**Paqr5 Membrane progestin receptor gamma in Mus musculus**

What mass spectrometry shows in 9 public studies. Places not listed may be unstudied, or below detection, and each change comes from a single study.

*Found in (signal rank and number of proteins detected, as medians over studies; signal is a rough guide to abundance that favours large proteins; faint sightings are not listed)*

cerebral microvessels — rank 740 of 2300 (1 study)
brain endothelial cells — rank 2800 of 5500 (1 study)
kidney — rank 4200 of 7000 (6 studies, 2100 to 7000)
stomach — rank 4600 of 7700 (2 studies, 4000 to 5300)

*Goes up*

kidney of male mice; ischemia-reperfusion injury vs sham, both on control diet: 1.7-fold (n=3)
kidney of male mice; ischemia-reperfusion injury vs sham, both on methionine-deprived diet: 1.5-fold (n=3)

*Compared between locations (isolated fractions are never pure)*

Mus musculus; isolated brain endothelial cells vs full brain tissue: quantified only in Brain endothelial cells (n=4)